== Homo sapiens TAX1BP3 (Tax1-binding protein 3) [O14907] (entries 1 to 220 of 662) ==

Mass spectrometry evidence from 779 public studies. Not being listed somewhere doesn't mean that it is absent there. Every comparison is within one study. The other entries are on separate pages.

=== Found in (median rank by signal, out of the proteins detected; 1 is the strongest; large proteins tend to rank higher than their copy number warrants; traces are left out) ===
- PANC-1 and stellate cell co-culture	no. 300 of 2200 (1 study)
- colon goblet cells	no. 660 of 6800 (1 study)
- skin organoid epidermis	no. 680 of 7100 (1 study)
- HMEC-1 cells	no. 470 of 3300 (1 study)
- tear fluid	no. 470 of 3000 (5 studies, 410 to 1600)
- trigeminal ganglion	no. 410 of 2300 (1 study)
- EA.hy926 cells	no. 780 of 7900 (2 studies, 520 to 1000)
- teratoma	no. 530 of 3400 (1 study)
- cardiac endothelial cells	no. 840 of 8400 (1 study)
- endothelial colony forming cells	no. 840 of 8300 (1 study)
- tumor interstitial fluid	no. 460 of 2200 (1 study)
- HGEK-16 gingival keratinocytes (Homo sapiens with Aggregatibacter aphrophilus)	no. 570 of 3300 (1 study)
- HCC1937 cells	no. 640 of 4100 (1 study)
- blood outgrowth endothelial cells	no. 930 of 8300 (1 study)
- melanoma tumor	no. 540 of 2700 (1 study)
- A1847 cells	no. 690 of 4400 (1 study)
- rectal cancer	no. 680 of 4000 (1 study)
- HGEK-16 gingival keratinocytes (Homo sapiens with Aggregatibacter actinomycetemcomitans)	no. 630 of 3300 (1 study)
- lung endothelial cells	no. 1100 of 8500 (1 study)
- blastocyst	no. 890 of 5800 (1 study)
- KURAMOCHI cells	no. 850 of 5100 (1 study)
- HGEK-16 gingival keratinocytes (Homo sapiens with Aggregatibacter aphrophilus with Aggregatibacter actinomycetemcomitans)	no. 690 of 3300 (1 study)
- hTERT RPE-1 cells	no. 1000 of 7100 (3 studies, 830 to 3600)
- lung microvascular endothelial cells	no. 820 of 4600 (1 study)
- bone marrow mesenchymal progenitor cells	no. 710 of 3500 (1 study)
- kidney endothelial cells	no. 1100 of 8500 (1 study)
- BLM cells	no. 1100 of 7700 (1 study)
- liver endothelial cells	no. 1100 of 8400 (1 study)
- SNU-387 cells	no. 970 of 6300 (2 studies, 640 to 1300)
- colon cancer cells	no. 960 of 6100 (1 study)
- trophectoderm-like cells	no. 1100 of 8600 (1 study)
- BT-20 cells	no. 780 of 4000 (1 study)
- iPSC-derived endothelial cells	no. 1000 of 6700 (1 study)
- RCC4 cells	no. 990 of 6300 (1 study)
- skin fibroblasts	no. 800 of 4100 (8 studies, middle half 640 to 1100)
- AC16 cells	no. 1000 of 6500 (2 studies, 890 to 1200)
- esophageal epithelium	no. 650 of 2500 (1 study)
- bronchial epithelial cells (Homo sapiens with Severe acute respiratory syndrome-related coronavirus)	no. 970 of 5400 (1 study)
- SW620 cells	no. 1100 of 6500 (3 studies, 800 to 3200)
- ES-2 cells	no. 920 of 4800 (1 study)
- brain endothelial cells	no. 1200 of 8500 (1 study)
- esophagus	no. 780 of 3400 (3 studies, 400 to 2400)
- HMC3 cells	no. 1200 of 8100 (2 studies, 1100 to 1300)
- bronchial epithelial cells (Homo sapiens with Severe acute respiratory syndrome coronavirus 2)	no. 980 of 5400 (1 study)
- OVCAR-8 cells	no. 1000 of 6000 (3 studies, 730 to 2500)
- lentoid bodies	no. 1300 of 8700 (1 study)
- blood serum	no. 500 of 1300 (1 study)
- microglia	no. 1200 of 7200 (1 study)
- HGEK-16 gingival keratinocytes	no. 770 of 3100 (1 study)
- alveolar type 2 epithelial cells	no. 720 of 2600 (1 study)
- DU145 cells	no. 1100 of 6200 (2 studies, 840 to 1400)
- SK-MEL-147 cells	no. 1300 of 8000 (1 study)
- AC16 cells (Homo sapiens with Severe acute respiratory syndrome coronavirus 2)	no. 970 of 4400 (1 study)
- epidermis of skin equivalent	no. 890 of 3700 (1 study)
- HUVEC	no. 1200 of 6300 (6 studies, 880 to 1700)
- OVSAHO cells	no. 1000 of 5000 (1 study)
- head and neck squamous cell carcinoma tumor	no. 1500 of 9200 (1 study)
- dermal fibroblasts	no. 1200 of 5700 (9 studies, middle half 660 to 1600)
- cardiac organoids	no. 1100 of 5000 (2 studies, 710 to 1500)
- intestinal organoid monolayers (Homo sapiens with microbial community)	no. 1300 of 6300 (1 study)
- heart	no. 1000 of 4200 (3 studies, 540 to 1200)
- ACHN cells	no. 930 of 3400 (1 study)
- coronary artery endothelial cells	no. 1100 of 4700 (3 studies, 710 to 1200)
- bronchial epithelial cells	no. 960 of 3600 (2 studies, 840 to 1100)
- tear fluid and conjunctival cells	no. 530 of 1100 (1 study)
- CaOV3 cells	no. 1100 of 5000 (1 study)
- anterior lens capsule	no. 1200 of 5500 (1 study)
- liver metastasis	no. 1400 of 7000 (1 study)
- adipose-derived stem cells	no. 920 of 3100 (1 study)
- right atrial appendage	no. 1000 of 3900 (1 study)
- hepatic progenitor cells	no. 970 of 3400 (1 study)
- motor cortex	no. 930 of 3000 (1 study)
- intestine	no. 850 of 2600 (1 study)
- SW1463 cells	no. 1600 of 8600 (1 study)
- stratum corneum	no. 1000 of 3500 (1 study)
- HK-2 cells (Homo sapiens with Severe acute respiratory syndrome coronavirus 2)	no. 1100 of 4300 (1 study)
- BT-474 cells	no. 1300 of 6100 (3 studies, 1200 to 2400)
- oral squamous cell carcinoma	no. 1200 of 4600 (1 study)
- coronary artery smooth muscle cells	no. 1000 of 3600 (2 studies, 790 to 1300)
- dental pulp stem cells	no. 1100 of 4400 (1 study)
- keratinocytes	no. 1100 of 4200 (5 studies, 800 to 2400)
- left ventricle	no. 1200 of 5000 (5 studies, 740 to 1500)
- A549-ACE2 cells (Homo sapiens with Severe acute respiratory syndrome-related coronavirus)	no. 1300 of 5700 (1 study)
- SK-N-SH cells (Homo sapiens with Severe acute respiratory syndrome coronavirus 2)	no. 1200 of 4600 (1 study)
- urinary bladder	no. 1200 of 4600 (1 study)
- NCI-H1975 cells	no. 1600 of 7900 (1 study)
- mesenchymal stem cells	no. 1000 of 3300 (3 studies, 720 to 1800)
- HUVEC-CS cells	no. 1400 of 5900 (1 study)
- carotid atherosclerotic plaque	no. 1200 of 4400 (1 study)
- jejunal enterocytes	no. 1400 of 6200 (1 study)
- heart left ventricle	no. 1000 of 3100 (5 studies, 630 to 3000)
- hCMEC/D3 cells	no. 1400 of 5500 (2 studies, 730 to 2000)
- skin tumor	no. 1500 of 6500 (1 study)
- JHOC-5 cells	no. 1500 of 6900 (2 studies, 990 to 2100)
- AGS cells	no. 1400 of 5300 (3 studies, 760 to 2000)
- aortic endothelial cells	no. 1500 of 6100 (2 studies, 1100 to 1900)
- pancreatic tumor stroma	no. 820 of 1900 (1 study)
- hepatic stellate cells	no. 1500 of 6400 (1 study)
- amniotic fluid cells	no. 980 of 2700 (1 study)
- IGROV1 cells	no. 1400 of 5200 (1 study)
- Panc-1 cells	no. 1500 of 6200 (6 studies, 500 to 2900)
- mature monocyte-derived dendritic cells	no. 1200 of 3800 (1 study)
- H1299 cells	no. 1500 of 5900 (2 studies, 1200 to 1700)
- Hs68 cells	no. 650 of 1200 (1 study)
- Caki-1 cells	no. 1100 of 3400 (1 study)
- pancreas	no. 1500 of 6300 (2 studies, 1300 to 1700)
- umbilical vein endothelial cells	no. 1400 of 5400 (5 studies, 1100 to 2000)
- kidney organoids	no. 1200 of 3800 (2 studies, 910 to 1500)
- RPTEC/TERT1 cells	no. 1100 of 3300 (2 studies, 1100 to 1200)
- lung adenocarcinoma cells	no. 1600 of 7100 (2 studies, 1000 to 2200)
- colon organoids	no. 1400 of 4800 (2 studies, 810 to 1900)
- skeletal muscle myotubes	no. 1100 of 3400 (2 studies, 410 to 1900)
- liver sinusoidal endothelial cells	no. 1600 of 6800 (1 study)
- pancreatic tumor	no. 1800 of 7600 (3 studies, 1600 to 4000)
- endometrial stromal cells	no. 720 of 1300 (1 study)
- thyroid gland	no. 1100 of 2800 (2 studies, 620 to 1500)
- HFF-1 cells	no. 1500 of 5400 (3 studies, 1100 to 1800)
- BJ-5ta cells	no. 1600 of 6400 (1 study)
- pancreatic ductal adenocarcinoma cells	no. 780 of 1400 (1 study)
- MCF10A cells	no. 1600 of 6300 (7 studies, 960 to 2700)
- interventricular septum	no. 1500 of 5400 (1 study)
- A431 cells	no. 1600 of 6200 (4 studies, 1000 to 4400)
- cytotrophoblast progenitor cells	no. 1100 of 2900 (1 study)
- podocytes	no. 1100 of 2700 (2 studies, 990 to 1200)
- monocyte-derived mature dendritic cells	no. 1300 of 3900 (1 study)
- H1975 cells	no. 1200 of 3000 (1 study)
- HCT-15 cells	no. 1600 of 5900 (2 studies, 970 to 2300)
- mature monocyte-derived dendritic cells (Homo sapiens with human herpesvirus 2)	no. 1300 of 3800 (1 study)
- ChiPS4 cells	no. 1300 of 3900 (1 study)
- RPE1 cells	no. 1300 of 3800 (4 studies, 1200 to 1800)
- hepatocyte-like cells	no. 1200 of 3300 (1 study)
- trophectoderm stem cells	no. 1200 of 3000 (1 study)
- IMR-90 cells	no. 1900 of 7500 (1 study)
- iPSC-derived midbrain dopaminergic neurons	no. 1800 of 6800 (2 studies, 1600 to 2000)
- menstrual blood-derived mesenchymal stem cells	no. 780 of 1300 (1 study)
- aortic valve	no. 1400 of 3800 (1 study)
- bone marrow stromal stem cells	no. 1300 of 3700 (1 study)
- lung	no. 1600 of 5300 (6 studies, 1000 to 3700)
- SW480 cells	no. 1900 of 7200 (6 studies, 810 to 3300)
- tonsil	no. 1600 of 5000 (1 study)
- oral squamous cell carcinoma tissue	no. 910 of 1700 (1 study)
- high-grade glioma	no. 1300 of 3500 (2 studies, 1200 to 1400)
- telencephalic organoids	no. 1700 of 5900 (1 study)
- brain microvascular endothelial cells	no. 1600 of 4900 (5 studies, 660 to 2900)
- frontal lobe	no. 1200 of 3000 (1 study)
- exocrine pancreas	no. 1700 of 5800 (2 studies, 1600 to 1800)
- HaCaT cells	no. 1100 of 2300 (10 studies, middle half 740 to 1300)
- bronchoalveolar lavage fluid	no. 970 of 1800 (1 study)
- N/TERT keratinocytes	no. 1600 of 4700 (1 study)
- organotypic epidermis	no. 1900 of 6700 (1 study)
- A549 cells (Homo sapiens with Severe acute respiratory syndrome coronavirus 2)	no. 1500 of 4500 (3 studies, 1400 to 1900)
- iPSC-derived neurons	no. 1900 of 6900 (5 studies, 1700 to 4100)
- myocardium	no. 1200 of 2800 (1 study)
- U251 cells	no. 1700 of 5700 (2 studies, 1600 to 1900)
- HBEC3-KT cells	no. 1600 of 4600 (1 study)
- amnion	no. 1100 of 2100 (1 study)
- AsPC-1 cells	no. 1400 of 4000 (3 studies, 1400 to 3300)
- olfactory neuroepithelial cells	no. 1200 of 2900 (1 study)
- myoblasts	no. 1300 of 3400 (1 study)
- saliva	no. 800 of 1200 (1 study)
- iPS cells	no. 1900 of 6700 (2 studies, 1700 to 2000)
- pancreatic tumor epithelium	no. 1300 of 3200 (1 study)
- pancreatic stellate cells	no. 1200 of 2600 (2 studies, 280 to 2100)
- colorectal tumor	no. 1800 of 6100 (3 studies, 1400 to 1900)
- colorectal adenoma	no. 1700 of 5200 (2 studies, 1300 to 2100)
- intestinal epithelial cell monolayers	no. 1700 of 5500 (1 study)
- HFFF2 cells	no. 1900 of 6700 (1 study)
- skin	no. 1300 of 3000 (7 studies, 200 to 2100)
- LPS141 cells	no. 1900 of 6600 (1 study)
- white matter	no. 1400 of 3600 (3 studies, 950 to 4300)
- glioblastoma cells	no. 1900 of 6800 (4 studies, 990 to 4800)
- Tig120 fibroblasts	no. 1400 of 3500 (1 study)
- Hs 766T cells	no. 1200 of 2700 (1 study)
- adrenal gland	no. 2000 of 6900 (2 studies, 1800 to 2200)
- U-87 MG cells	no. 2000 of 7400 (3 studies, 1400 to 2700)
- A2780 cells	no. 2000 of 7300 (3 studies, 1600 to 2200)
- BEAS-2B cells	no. 1200 of 2600 (1 study)
- myoblasts (Homo sapiens with Zika virus)	no. 1400 of 3300 (1 study)
- jejunal mucosa	no. 1900 of 6400 (1 study)
- low-grade serous ovarian carcinoma cell lines	no. 1800 of 5500 (1 study)
- KGN cells	no. 1600 of 4600 (2 studies, 760 to 2500)
- ECRF24 cells	no. 1400 of 3300 (1 study)
- Huh-7 Lunet cells	no. 1300 of 2700 (1 study)
- HaCaT cells (Homo sapiens with Human alphaherpesvirus 1)	no. 1900 of 5800 (1 study)
- KM12 cells	no. 2000 of 6700 (1 study)
- monocyte-derived mature dendritic cells (Homo sapiens with Human alphaherpesvirus 2)	no. 1500 of 3900 (1 study)
- monocyte-derived mature dendritic cells (Homo sapiens with Human alphaherpesvirus 1)	no. 1500 of 3900 (1 study)
- HPDE cells	no. 1200 of 2500 (1 study)
- HT-29 cells	no. 2100 of 7500 (5 studies, 1900 to 3200)
- MCF7 cells	no. 1700 of 4600 (24 studies, middle half 1000 to 2800)
- sputum	no. 1100 of 1800 (1 study)
- ovarian tumor	no. 2100 of 7300 (3 studies, 1500 to 3000)
- HEK293A cells	no. 1600 of 4400 (1 study)
- HT-1080 cells	no. 1800 of 5000 (5 studies, 1200 to 5800)
- SK-HEP-1 cells	no. 1500 of 3600 (1 study)
- left atrial appendage	no. 1200 of 2200 (1 study)
- T47D cells	no. 1700 of 4800 (3 studies, 1100 to 2400)
- epithelium overlying fibroblastic foci	no. 1300 of 2500 (1 study)
- bone marrow stromal cells	no. 1300 of 2800 (2 studies, 710 to 2000)
- MIA PaCa-2 cells	no. 1900 of 5600 (10 studies, middle half 1200 to 2500)
- SaOS-2 cells	no. 1900 of 5400 (2 studies, 770 to 2900)
- colorectal cancer organoids	no. 2000 of 6200 (3 studies, 1600 to 4000)
- T24 cells	no. 1700 of 4400 (4 studies, 95 to 3300)
- epidermal keratinocytes	no. 1400 of 2900 (3 studies, 710 to 1400)
- transplanted colon organoids	no. 1800 of 4700 (1 study)
- H292 cells	no. 1000 of 1700 (1 study)
- dermal lymphatic endothelial cells	no. 1700 of 4600 (1 study)
- epidermis	no. 1100 of 1900 (1 study)
- NCI-H292 cells	no. 2000 of 6000 (1 study)
- MDA-MB-415 cells	no. 1700 of 4000 (1 study)
- mitral valve	no. 1400 of 3000 (1 study)
- MRC-5 cells	no. 1800 of 4700 (2 studies, 680 to 2900)
- synovial fibroblasts	no. 2000 of 6000 (1 study)
- iPSC-derived macrophages	no. 1900 of 5300 (3 studies, 1400 to 2600)
- A549 cells (Homo sapiens with Influenza A virus)	no. 2000 of 5600 (3 studies, 1100 to 2500)
- left atrium	no. 1900 of 5300 (1 study)
- A549-ACE2 cells (Homo sapiens with Severe acute respiratory syndrome coronavirus 2)	no. 2100 of 6000 (2 studies, 1200 to 3000)
- thyroid	no. 1200 of 1900 (1 study)
- WPMY-1 cells	no. 1500 of 3100 (1 study)
- gingival fibroblasts (Homo sapiens with Human alphaherpesvirus 1)	no. 1900 of 5200 (1 study)